**Resorcinol**

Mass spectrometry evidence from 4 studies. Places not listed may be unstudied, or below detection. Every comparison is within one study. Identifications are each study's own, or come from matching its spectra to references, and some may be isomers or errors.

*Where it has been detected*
- blood serum (Homo sapiens)  1 study
- amniotic fluid (Homo sapiens)  1 study
- kidney cortex (Mus musculus)  1 study
- feces (microbial community with Canis lupus familiaris)  1 study